== Bos taurus GRWD1 (Glutamate-rich WD repeat-containing protein 1) ==

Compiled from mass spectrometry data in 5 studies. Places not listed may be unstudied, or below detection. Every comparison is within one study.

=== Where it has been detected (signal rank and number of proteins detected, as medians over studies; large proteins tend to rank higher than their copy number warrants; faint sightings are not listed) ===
  myoblasts [#1900 of 4800 (1 study)]
  MDBK cells [#1700 of 3100 (1 study)]
  MDBK cells (Bos taurus with Caprine alphaherpesvirus 1) [#1700 of 3100 (1 study)]
  submandibular gland [#1700 of 3100 (1 study)]
  kidney [#3400 of 5200 (1 study)]

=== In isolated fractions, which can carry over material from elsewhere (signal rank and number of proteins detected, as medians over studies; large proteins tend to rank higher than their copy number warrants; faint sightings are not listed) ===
  endometrium, decellularized extracellular matrix [#530 of 1900 (1 study)]

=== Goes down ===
  primary bovine myoblast lines derived from skeletal muscle and expanded in culture; conventional differentiation medium vs undifferentiated myoblasts in myoblast medium: 2x (n=2)

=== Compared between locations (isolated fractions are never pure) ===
  Bos taurus decellularized extracellular matrix; endometrium vs oviduct: 1.7x higher (n=10)